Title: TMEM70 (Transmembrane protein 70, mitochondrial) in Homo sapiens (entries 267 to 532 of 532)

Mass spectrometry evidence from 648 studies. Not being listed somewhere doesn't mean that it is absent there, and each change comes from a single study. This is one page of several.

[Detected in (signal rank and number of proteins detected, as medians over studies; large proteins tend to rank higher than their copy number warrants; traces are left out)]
• MEL202 R625G-DEG cells: #3900 of 7900 (1 study)
• 451Lu cells: #2800 of 4000 (1 study)
• EOL-1 cells: #3400 of 5900 (1 study)
• induced pluripotent stem cells: #3900 of 7900 (11 studies, middle half 2900 to 4500)
• Huh7 cells (Homo sapiens with MERS coronavirus): #3700 of 6900 (1 study)
• dermal microvascular endothelial cells: #3600 of 6700 (2 studies, 3300 to 3900)
• umbilical vein endothelial cells: #3400 of 5900 (3 studies, 2500 to 3600)
• mobilized peripheral blood CD34+ cells: #4000 of 8300 (1 study)
• HSMM-C3 cells: #2800 of 4100 (1 study)
• rectal cancer: #2800 of 4000 (1 study)
• temporal artery: #2900 of 4200 (1 study)
• peripheral blood leukemia cells: #3400 of 5700 (2 studies, 3300 to 3400)
• HEK293T cells (Homo sapiens with Severe acute respiratory syndrome coronavirus 2): #3200 of 5200 (1 study)
• endothelial colony forming cells: #4100 of 8300 (1 study)
• EBC-1 cells: #3800 of 7100 (1 study)
• SU.86.86 cells: #4000 of 7900 (1 study)
• cerebral cortex: #3300 of 5500 (3 studies, 2600 to 3800)
• KM12 cells: #3700 of 6700 (1 study)
• aortic endothelial cells: #4200 of 8600 (1 study)
• DU145 cells: #3600 of 6200 (2 studies, 3100 to 4000)
• SW1990 cells: #3800 of 7000 (1 study)
• LX-2 cells: #3900 of 7300 (2 studies, 3800 to 4000)
• RD cells: #4000 of 7700 (2 studies, 2700 to 5300)
• astrocytes: #3400 of 5600 (1 study)
• colon: #3000 of 4400 (3 studies, 3000 to 4700)
• OCI-AML2 cells: #3100 of 4400 (1 study)
• Hep3B2.1-7 cells: #3700 of 6600 (1 study)
• BT-549 cells: #3800 of 7000 (3 studies, 960 to 4900)
• transplanted colon organoids: #3200 of 4700 (1 study)
• 2-cell embryo: #3600 of 6100 (1 study)
• OVCAR-8 cells: #3700 of 6300 (2 studies, 2700 to 4600)
• MDA-MB-468 cells: #4300 of 8800 (2 studies)
• MOLT-4 cells: #3600 of 6100 (1 study)
• A549 cells (Homo sapiens with Severe acute respiratory syndrome coronavirus 2): #3300 of 5200 (2 studies, 1800 to 4900)
• HPNE cells: #3300 of 4900 (1 study)
• Ishikawa cells: #3800 of 6800 (1 study)
• K029A cells: #3800 of 6600 (1 study)
• CD8+ CAR-T cells: #3700 of 6400 (1 study)
• SIG-M5 cells: #3600 of 5800 (1 study)
• astrocytes (Homo sapiens with Human immunodeficiency virus 1 with Severe acute respiratory syndrome coronavirus 2): #3500 of 5600 (1 study)
• SNU-C5 cells (Homo sapiens with Escherichia coli): #4500 of 9100 (1 study)
• SNU-C5 cells: #4200 of 8000 (1 study)
• iPSC-derived cardiac cells: #3900 of 6800 (1 study)
• jejunal mucosa: #3800 of 6400 (1 study)
• pericytes (Homo sapiens with Human immunodeficiency virus 1 with Severe acute respiratory syndrome coronavirus 2): #3800 of 6500 (1 study)
• bronchial epithelial cells: #3500 of 5500 (1 study)
• kidney tubulointerstitium: #4000 of 6800 (1 study)
• RS4;11 cells: #3700 of 5800 (1 study)
• Flp-In 293 cells: #4200 of 7700 (1 study)
• lung endothelial cells: #4400 of 8500 (1 study)
• U-87 MG cells: #4300 of 7900 (2 studies)
• SKOV3-IP1 cells: #3900 of 6300 (1 study)
• GP2d cells: #3800 of 6200 (1 study)
• cervical squamous cell carcinoma cells: #3900 of 6300 (1 study)
• liver sinusoidal endothelial cells: #4000 of 6800 (1 study)
• organotypic epidermis: #4000 of 6700 (1 study)
• iPSC-derived macrophages: #3600 of 5300 (3 studies, 2000 to 5600)
• telencephalic organoids: #3800 of 5900 (1 study)
• esophagus: #3800 of 6000 (1 study)
• astrocytes (Homo sapiens with Severe acute respiratory syndrome coronavirus 2): #3700 of 5600 (1 study)
• differentiated neural progenitor cells: #3800 of 5900 (1 study)
• ME-1 cells: #3700 of 5800 (1 study)
• left atrium: #3600 of 5300 (1 study)
• ovarian tumor: #4200 of 7300 (3 studies, 3500 to 4800)
• JeKo-1 cells: #3700 of 5500 (1 study)
• DKFZ-BT40 cells: #3700 of 5600 (1 study)
• U-937 cells: #3900 of 6100 (2 studies, 3600 to 4200)
• HFF-1 cells (Homo sapiens with Human betaherpesvirus 5): #3500 of 5100 (1 study)
• LGG275 astrocytoma cells: #3600 of 5300 (1 study)
• U1 cells (Homo sapiens with Human immunodeficiency virus 1): #4000 of 6400 (1 study)
• OCI-AML5 cells: #3800 of 5900 (1 study)
• fibroblasts (Homo sapiens with human cytomegalovirus): #4100 of 6600 (1 study)
• DKFZ-BT66 cells: #3800 of 5700 (1 study)
• PLB-985 cells: #3800 of 5900 (1 study)
• iPSC-derived endothelial cells: #4100 of 6700 (1 study)
• leukemic stem/progenitor cells: #4500 of 7800 (1 study)
• pancreatic islets: #4200 of 6900 (1 study)
• Kasumi-1 cells: #3900 of 5900 (1 study)
• Mono-Mac-6 cells: #3900 of 6000 (1 study)
• pericytes (Homo sapiens with Severe acute respiratory syndrome coronavirus 2): #4100 of 6500 (1 study)
• synovial membrane: #4200 of 7000 (1 study)
• HaCaT cells (Homo sapiens with Human alphaherpesvirus 1): #3900 of 5800 (1 study)
• exocrine pancreas: #4200 of 6700 (1 study)
• kidney endothelial cells: #4700 of 8500 (1 study)
• KG-1a cells: #4000 of 6000 (1 study)
• intestinal epithelial cell monolayers: #3800 of 5500 (1 study)
• COR-L24 cells: #4700 of 8500 (1 study)
• SD-1 cells: #3900 of 5700 (1 study)
• memory T cells: #3800 of 5500 (1 study)
• ML-2 cells: #3900 of 5800 (1 study)
• OECM-1 cells: #4300 of 6700 (1 study)
• MM6 cells: #4000 of 5900 (1 study)
• NALM-6 cells: #4700 of 8100 (1 study)
• cancer cell lines: #4500 of 7300 (1 study)
• exocrine pancreas parenchyma: #4000 of 5900 (1 study)
• kidney cortex: #4100 of 6200 (1 study)
• hippocampal graft (Homo sapiens with Mus musculus): #4600 of 7600 (1 study)
• HMC3 cells: #4700 of 8100 (2 studies, 4500 to 4900)
• germinal vesicle oocytes: #4100 of 6000 (1 study)
• osteosarcoma cells: #4500 of 7100 (1 study)
• NCI-H1568 cells: #4500 of 7200 (1 study)
• medulloblastoma: #4800 of 8200 (1 study)
• SNU-423 cells: #4300 of 6600 (1 study)
• medulloblastoma tumor: #4900 of 8300 (1 study)
• liver endothelial cells: #4900 of 8400 (1 study)
• colon organoids: #4600 of 7500 (1 study)
• HFFF-TERT fibroblasts (Homo sapiens with Human betaherpesvirus 5): #4300 of 6200 (1 study)
• blood outgrowth endothelial cells: #4900 of 8300 (1 study)
• fibroblasts (Homo sapiens with Human betaherpesvirus 5): #4600 of 6900 (1 study)
• prefrontal cortex: #5100 of 8500 (1 study)
• HFFF-TERT fibroblasts (Homo sapiens with Vaccinia virus): #4700 of 7200 (1 study)
• kidney tubular epithelial cells: #5300 of 9200 (1 study)
• head and neck squamous cell carcinoma tumor: #5300 of 9200 (1 study)
• bone marrow mesenchymal stem cells: #4800 of 7100 (1 study)
• giant cell tumor of bone cells: #4800 of 7000 (1 study)
• 1321N1 cells: #5900 of 11000 (1 study)
• LM2 cells: #4900 of 7400 (1 study)
• osteoblasts: #4800 of 7100 (1 study)
• A-498 cells: #4900 of 7400 (1 study)
• WM239A cells: #4900 of 7200 (1 study)
• renal proximal tubular epithelial cells (Homo sapiens with BK polyomavirus): #5200 of 7500 (1 study)
• urothelial cells (Homo sapiens with BK polyomavirus): #5200 of 7500 (1 study)
• SK-MEL-28 cells: #6200 of 11000 (1 study)
• lentoid bodies: #5800 of 8700 (1 study)
• KCNR cells: #5900 of 8700 (1 study)
• embryoid bodies: #6300 of 9500 (1 study)

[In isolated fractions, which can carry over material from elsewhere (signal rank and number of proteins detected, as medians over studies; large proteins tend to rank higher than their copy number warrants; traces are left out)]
• IMR-90 cells, soluble fraction: #360 of 7100 (1 study)
• MOLM-13 cells, mitochondria: #320 of 2100 (1 study)
• HAP1 cells, mitochondria: #420 of 2700 (1 study)
• SK-N-AS cells, plasma membrane: #580 of 4400 (1 study)
• HEK293T cells, mitochondria: #550 of 2800 (3 studies, 520 to 570)
• induced pluripotent stem cells, mitochondria-enriched membranes: #640 of 3300 (1 study)
• umbilical vein endothelial cells, mitochondria: #620 of 2900 (1 study)
• HCT116 cells, mitochondria: #610 of 2700 (1 study)
• K562 cells, mitochondria insoluble fraction: #630 of 2700 (1 study)
• HEK293 cells, mitochondria: #940 of 5700 (2 studies, 840 to 1000)
• Kelly cells, plasma membrane: #830 of 3400 (1 study)
• SHEP21N cells, membranes: #870 of 3200 (1 study)
• U2OS cells, mitochondria-enriched membranes: #1100 of 3900 (1 study)
• SK-N-BE(2)-C cells, plasma membrane: #1300 of 4900 (1 study)
• U2OS cells, mitochondrial membranes: #1100 of 3600 (1 study)
• IMR-90 cells, insoluble fraction: #1500 of 7300 (1 study)
• neuroblastoma xenograft, plasma membrane: #1300 of 4300 (1 study)
• brain white matter, myelin: #1300 of 4600 (1 study)
• IMR-5 cells, plasma membrane: #1300 of 4500 (1 study)
• glioblastoma cells, mitochondria-associated membranes: #1700 of 7500 (1 study)

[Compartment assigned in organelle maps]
• mitochondrion: U2OS cells, NCI-H1568 cells, NCI-H1975 cells, NCI-H2009 cells, NCI-H727 cells, Flp-In 293 cells, MRC-5 cells, fibroblasts, liver, HEK293 cells, SGBS adipocytes, iNeurons, A549 cells
• mitochondrial membrane: HCC827 cells, MCF7 cells, NCI-H322 cells, U251 cells

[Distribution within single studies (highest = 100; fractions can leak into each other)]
• HBMEC/ciB cells plasma membrane 100, HBMEC/ciB cells crude membranes 84, hCMEC/D3 cells plasma membrane 59, hCMEC/D3 cells crude membranes 44
• SK-BR-3 cells 100, BT-549 cells 57, HCC1954 cells 46, HCC1569 cells 42, down to MCF7 cells 29
• HCC2157 cells 100, BT-549 cells 52, MDA-MB-453 cells 40, HCC1599 cells 32, down to MDA-MB-468 cells 27
• BV-173 cells cell surface 100, SUP-B15 cells cell surface 29, BEL-1 cells cell surface 12, EBV B lymphoblastoid cells cell surface 11
• HL-60 cells 100, KG-1 cells 88, MOLM-13 cells 68, EOL-1 cells 64, down to THP-1 cells 25
• SH-4 cells 100, SK-MEL-1 cells 79, A375 cells 49, RPMI-7951 cells 43, down to G-361 cells 31
• SUP-B15 cells 100, 697 cells 71, MOLT-3 cells 69, TANOUE cells 65, down to COG-LL-332h cells 35
• TT cells 100, KYSE-270 cells 58, SU.86.86 cells 36, COR-L24 cells 28
• SK-BR-3 cells membranes 100, PNT2 cells membranes 49, Caco-2 cells membranes 26
• HCT116 cells 100, HEK293T cells 62, U2OS cells 42, RPE1 cells 40
• PLC/PRF/5 cells 100, Huh7 cells 70, HuH-1 cells 70, Hep3B cells 70, down to SNU-387 cells 22
• Panc 10.05 cells 100, SW1990 cells 62, HPAC cells 31, PANC-1 cells 30, down to MIA PaCa-2 cells 28
• PLC/PRF/5 cells 100, HuH-1 cells 70, Huh7 cells 70, Hep3B cells 70, down to SNU-387 cells 22
• BT-549 cells 100, MCF10A cells 91, MDA-MB-231 cells 2

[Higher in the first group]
• CR-1-31-B (10 nM, 36 h) vs DMSO — human A375 melanoma cells — 1.5× (n=4)
• adipogenic differentiation (14 days) vs undifferentiated — human bone marrow-derived mesenchymal stromal cells expanded in culture — 3.4× (n=5)
• primary colorectal cancer tumour vs normal colon tissue — formalin-fixed paraffin-embedded tissue from colorectal cancer patients — 1.8× (n=16)
• cortical organoids (IDMA medium) vs undifferentiated iPSCs — 10-week cortical organoids differentiated from human induced pluripotent stem cells vs human induced pluripotent stem cells (UCLiOO017-A-1 line) — 4× (n=3)
• cortical organoids (BrainPhys medium) vs undifferentiated iPSCs — 10-week cortical organoids differentiated from human induced pluripotent stem cells vs human induced pluripotent stem cells (UCLiOO017-A-1 line) — 6× (n=3)
• STM METTL3 inhibitor vs DMSO — cultured human cells — 1.3× (n=4)
• rosiglitazone vs solvent control — adipocytes differentiated in culture from stromal vascular fraction cells of human subcutaneous adipose tissue — 3.8× (n=7)
• 5 µM DDI199 (48 h) vs untreated — patient-derived GNS166 glioma stem cells — 2.5× (n=3)
• 5 µM FRB44 vs untreated — patient-derived GNS166 glioma stem cells cultured as adherent neural stem cell cultures — 1.7× (n=4)
• 5 µM FRB56 vs untreated — patient-derived GNS166 glioma stem cells cultured as adherent neural stem cell cultures — 1.7× (n=4)
• MFN2-FLAG re-expression vs MFN2 knockout — human HEK293 cells — 1.5× (n=5)
• hypoxia (1% O2, 1 week) vs normoxia (21% O2) — human HEK293 wild-type cells — 1.8× (n=3)
• HCMV infection (48 h) vs mock, in wild-type cells — human HFF-1 foreskin fibroblasts — 2× (n=4)
• HCMV infection (72 h) vs mock, in wild-type cells — human HFF-1 foreskin fibroblasts — 2.7× (n=4)
• HCMV infection (72 h) vs mock, in ZAP knockout cells — human HFF-1 foreskin fibroblasts — 3× (n=4)
• PHLDA1 silencing vs control shRNA — human IMR-32 neuroblastoma cells stably transduced with shRNA lentivirus — 1.7× (n=5)
• Ngn2-induced neurons (18 days) vs hiPSCs — human hiPSC-derived Ngn2-induced neurons vs human hiPSCs — 2.4× (n=2)
• day 1 vs day 0 of neuronal differentiation — H9 human embryonic stem cells differentiating into induced neurons by NGN2 induction — 1.7× (n=2)
• day 2 vs day 0 of neuronal differentiation — H9 human embryonic stem cells differentiating into induced neurons by NGN2 induction — 1.7× (n=2)
• day 4 vs day 0 of neuronal differentiation — H9 human embryonic stem cells differentiating into induced neurons by NGN2 induction — 1.4× (n=2)
• day 6 vs day 0 of neuronal differentiation — H9 human embryonic stem cells differentiating into induced neurons by NGN2 induction — 1.4× (n=2); this study has 3 more such comparisons
• day 7 of neuronal induction vs undifferentiated iPSCs — human iPSC-derived cells carrying doxycycline-inducible NGN2, cultured feeder-free — 1.5× (n=3)
• day 14 of neuronal induction vs undifferentiated iPSCs — human iPSC-derived cells carrying doxycycline-inducible NGN2, cultured feeder-free — 1.6× (n=3)
• iPSC 201B7 vs parental dermal fibroblasts — human induced pluripotent stem cells 201B7 vs human dermal fibroblasts HDF1388 in culture — 3.2× (n=3)
• day 60 vs day 5 of maturation, cTnC D65A mutant — human iPSC-derived cardiomyocytes — 4.3× (n=3)
• passage 0 vs day 17 of differentiation — human induced pluripotent stem cells differentiated into keratinocytes in culture — 1.7× (n=5)
• day 7 of neuronal differentiation vs undifferentiated iPSCs — human KOLF2.1J iPSCs differentiated into neurons in culture — 2.7× (n=5)
• day 10 of neuronal differentiation vs undifferentiated iPSCs — human KOLF2.1J iPSCs differentiated into neurons in culture — 2× (n=5)
• day 14 of neuronal differentiation vs undifferentiated iPSCs — human KOLF2.1J iPSCs differentiated into neurons in culture — 2.2× (n=5)
• day 21 of neuronal differentiation vs undifferentiated iPSCs — human KOLF2.1J iPSCs differentiated into neurons in culture — 2.3× (n=5)
• day 28 of neuronal differentiation vs undifferentiated iPSCs — human KOLF2.1J iPSCs differentiated into neurons in culture — 1.8× (n=5)
• day 4 of differentiation vs day 0 iPSCs — human Ff-I01 iPSCs differentiated into hepatocyte-like cells in 2D culture — 1.5× (n=2)
• day 7 of differentiation vs day 0 iPSCs — human Ff-I01 iPSCs differentiated into hepatocyte-like cells in 2D culture — 1.9× (n=3)
• day 9 of differentiation vs day 0 iPSCs — human Ff-I01 iPSCs differentiated into hepatocyte-like cells in 2D culture — 2× (n=3)
• day 11 of differentiation vs day 0 iPSCs — human Ff-I01 iPSCs differentiated into hepatocyte-like cells in 2D culture — 2.2× (n=3); this study has 3 more such comparisons
• activation for 18 h vs unstimulated — human Jurkat T cells — 1.6× (n=3)
• imatinib-resistant ImR vs parental K562, both drug-free — human K562 chronic myeloid leukemia cells and their imatinib-resistant derivative ImR — 1.5× (n=4)
• differentiation day 1 (24 h) vs proliferating myoblasts (day -1) — immortalized human KM155C25 skeletal muscle satellite cells — 1.4× (n=3)
• differentiation day 3 (72 h) vs proliferating myoblasts (day -1) — immortalized human KM155C25 skeletal muscle satellite cells — 1.6× (n=3)
• differentiation day 4 (96 h) vs proliferating myoblasts (day -1) — immortalized human KM155C25 skeletal muscle satellite cells — 1.7× (n=3)
• hepatocellular carcinoma tumor vs adjacent non-tumor tissue — liver tissue from patients with hepatocellular carcinoma — 2.2× (n=124)
• hepatocellular carcinoma tumor vs adjacent non-tumorous liver — immune cell-depleted cell pellets (tumor, hepatocyte and stromal cells) from liver tissue of patients with hepatocellular carcinoma — 2.1× (n=29)
• LNCaP prostate cancer cells vs benign RWPE-1 cells, both in MEM — human LNCaP prostate cancer cells vs human RWPE-1 benign prostate epithelial cells — 2.2× (n=3)
• lung tumor vs normal tumor-adjacent tissue — lung tissue of non-small cell lung cancer patients — 1.6× (n=25)
• IGF1 supplementation vs none, day 8 of differentiation — primary human myotubes differentiated in culture from skeletal muscle myoblasts in serum-free medium — 2.9× (n=4)
• IGF1 supplementation vs none, day 9 of differentiation — primary human myotubes differentiated in culture from skeletal muscle myoblasts in serum-free medium — 2.8× (n=4)
• IGF1 supplementation vs none, day 10 of differentiation — primary human myotubes differentiated in culture from skeletal muscle myoblasts in serum-free medium — 3.3× (n=4)
• radioresistant OE33R vs parental radiosensitive OE33P — human OE33 oesophageal adenocarcinoma cells — 1.9× (n=4)
• doxycycline-induced CDS2 knockout vs DMSO vehicle — human OMM2.5 uveal melanoma cells expressing Cas9 with a doxycycline-inducible CDS2 sgRNA — 1.5× (n=3)
• long-term endurance training vs untrained, in men — vastus lateralis skeletal muscle of adult men — 1.7× (n=9)
• chronic vs acute stimulation at day 6 — in vitro stimulated primary human T cells — 2.8× (n=3)
• PMA-differentiated M0 macrophages vs undifferentiated THP-1 monocytes — PMA-differentiated human THP-1 macrophages vs human THP-1 cells — 1.8× (n=3)
• temozolomide for 10 days vs untreated — human U251 glioblastoma cells under continuous temozolomide treatment — 1.6× (n=5)
• 100 mM ethanol for 48 h vs untreated — human VL-17A cells (HepG2 derivative overexpressing alcohol dehydrogenase and CYP2E1) — 1.5× (n=5)

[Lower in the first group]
• osteogenic induction for 14 days vs growth medium (day 0), mock control cells — human ASC/TERT1 adipose-derived mesenchymal stem cells carrying an empty vector — 1.8× (n=3)
• gefitinib-resistant HCC827/GR vs parental HCC827 — human HCC827 lung adenocarcinoma cells — 2.3× (n=3)
• HA-tagged Orf9b expression vs mock, in wild-type cells — human HEK293 cells grown on galactose medium — 1.6× (n=4)
• MFN2 knockout vs wild type — human HEK293 cells — 1.7× (n=5)
• HNF4A SUMO consensus motif mutant (K365R, D367A) vs wild type, at day 9 — hepatic progenitor cells (day 9 of differentiation) derived from human embryonic stem cells — quantified only in Day 9 WT (n=4)
• PRMT6 knockout vs none, both in JMJD5 knockout cells — human HepG2 cells — 1.6× (n=3)
• 25 µM mitragynine (24 h) vs DMSO vehicle — human HT-29 colorectal adenocarcinoma cells — 3× (n=5)
• 50 µM mitragynine (24 h) vs DMSO vehicle — human HT-29 colorectal adenocarcinoma cells — 2.5× (n=5)
• day 17 of differentiation vs day 0 — human induced pluripotent stem cells differentiated into keratinocytes in culture — 1.6× (n=5)
• chronic BRAF-inhibitor resistant vs parental, both DMSO-treated — human K029A melanoma cells — 1.3× (n=3)
• day 34 vs day 22 of differentiation — kidney organoids differentiated from human induced pluripotent stem cells — 1.7× (n=3)
• day 15 of differentiation vs day 0, wild type — human LUHMES cells differentiated towards neurons in culture — 2.5× (n=3)
• TR-57 (150 nM, 48 h) vs DMSO vehicle — human MDA-MB-231 triple-negative breast cancer cells — 1.6× (n=11)
• MDA-MB-231 triple-negative breast cancer cells vs non-tumorigenic MCF-10A cells — human MDA-MB-231 breast cancer cells vs human MCF-10A breast epithelial cells — 43× (n=9)
• wild-type COX4I1 cDNA vs empty vector — mitochondria isolated from COX4I1-knockout human MOLM-13 leukemia cells — 1.3× (n=3)
• day 10 vs day 1 of differentiation, without IGF1 — primary human myotubes differentiated in culture from skeletal muscle myoblasts in serum-free medium — 3× (n=4)
• sotorasib plus JWJ-01-306 vs sotorasib alone (5 days) — human pancreatic ductal adenocarcinoma cells — 1.5× (n=3)
• STAU1 knockdown vs control — human RD embryonal rhabdomyosarcoma cells — 2× (n=3)

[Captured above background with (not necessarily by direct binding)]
• COX4-Flag pull-down vs COA7 knockout control — anti-FLAG pull-downs from human cultured cells — 3.4× (n=3)
• TMEM126A-Flag pull-down vs wild-type control, digitonin — anti-FLAG pull-downs from human cultured cells — quantified only in TMEM126A-Flag Dig (n=3)
• NDUFA9 pull-down vs mitochondrial-targeted control, empty vector, DMSO — streptavidin pull-downs of mitochondrial fractions from human cultured cells expressing TurboID (BF) fusions — 3.1× (n=3)
• ATP5A pull-down vs mitochondrial-targeted control, empty vector, DMSO — streptavidin pull-downs of mitochondrial fractions from human cultured cells expressing TurboID (BF) fusions — 7.6× (n=3)
• x-alk-IAA probe with UV vs without UV — neutravidin pull-downs of clicked probe-labeled proteins from human epithelial cancer cells — quantified only in x-alk-IAA UV (n=4)
• wild-type envelope pull-down vs control pull-down — anti-FLAG pull-downs from human HaCaT keratinocytes expressing FLAG-tagged dengue virus envelope protein — 3.5× (n=3)
• wild-type GCase pull-down vs empty vector control — anti-FLAG pull-downs from human Flp-In T-REx HEK293 cells inducibly expressing V5-FLAG-tagged GCase or empty vector — 3.7× (n=2)
• E326K GCase pull-down vs empty vector control — anti-FLAG pull-downs from human Flp-In T-REx HEK293 cells inducibly expressing V5-FLAG-tagged GCase or empty vector — 3.6× (n=2)
• AFG3L2-His pull-down vs cells without His-tagged bait — anti-His pull-downs from human HEK293T Flp-In T-REx cells after DSP cross-linking and digitonin lysis — 6.3× (n=4)
• AFG3L2 E408Q-His pull-down vs cells without His-tagged bait — anti-His pull-downs from human HEK293T Flp-In T-REx cells after DSP cross-linking and digitonin lysis — 4.5× (n=4)
• 673A-Ald probe pull-down vs DMSO no-probe control — streptavidin pull-downs from human cells with doxycycline-induced NRAS Q61R expression after 14 days of senescence induction — 2.9× (n=4)
• HA-Ub-PA probe pull-down vs no-probe control — anti-HA pull-downs from human SH-SY5Y neuroblastoma cell lysates — 3.2× (n=2)
• OP-1 probe (10 µM) vs null probe (20 µM) — biotin-azide Neutravidin pull-downs of photo-crosslinked probe-labelled proteins from human SJSA-1 cells — quantified only in OP-1 probe (n=4)

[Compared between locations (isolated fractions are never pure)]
• primary adipocytes vs stromal vascular fraction — Homo sapiens — 2.3× higher (n=7)
• density fraction 4 (endo-lysosomal-enriched EVs) vs fraction 1 (plasma membrane-enriched EVs) — extracellular vesicles isolated by density gradient from postmortem brain tissue of individuals with Alzheimer's disease — 2× higher (n=8)
• density fraction 7 (mitochondria-enriched EVs) vs fraction 4 (endo-lysosomal-enriched EVs) — extracellular vesicles isolated by density gradient from postmortem brain tissue of individuals with Alzheimer's disease — 4.1× higher (n=8)
• density fraction 8 vs fraction 1 — extracellular vesicles isolated by density gradient from postmortem brain tissue of individuals with Alzheimer's disease — 7.7× higher (n=5)
• membrane/organelle fraction vs cytosol, resting cells — Homo sapiens CD4+ T cells — 5.5× higher (n=3)
• FOXJ1-positive vs FOXJ1-negative epithelium — laser-microdissected epithelial cells from human fallopian tube lesions and high-grade serous carcinoma — 2× higher (n=25)
• foreskin fibroblasts vs H9 embryonic stem cells — Homo sapiens — 1.6× higher (n=3)
• HBMEC/ciB vs hCMEC/D3 plasma membrane — Homo sapiens plasma membrane — 1.6× higher (n=3)
• HCT116 vs HCT15 cells, both with BSA vehicle — Homo sapiens — 1.8× higher (n=6)
• hepatic stellate cells vs hepatocytes — Homo sapiens — 3.2× lower (n=3)
• HUVECs vs iPSCs — Homo sapiens — 2.3× higher (n=3)
• neurites vs somata, wild-type ZNF804A — Homo sapiens iPSC-derived cortical neurons — 1.9× lower (n=5)
• KURAMOCHI vs NIHOVCAR3 cells — Homo sapiens — 1.6× higher (n=6)
• CD44-negative GLAST-negative oligodendrocyte-like cells vs CD44-positive GLAST-positive astrocyte-like cells — sorted cells of the IDH1-mutant astrocytoma-derived line LGG275 after growth factor withdrawal — 1.6× higher (n=3)
• liver sinusoidal endothelial cells vs hepatocytes — Homo sapiens — 6.1× lower (n=3)
• MoVes vs small EVs — extracellular vesicles from human MDA-MB-231 breast cancer cells — 36× higher (n=3)
• nucleus vs whole cell input — human neural stem cells — 1.7× lower (n=4)
• nucleus vs cytosol — human neural stem cells — 1.6× lower (n=4)

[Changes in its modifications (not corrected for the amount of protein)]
• K215 acetylation (Q9BUB7): HDAC3 knockout with catalytically inactive HDAC3 vs wild type — human HAP1 cells — 1.5× lower (n=3)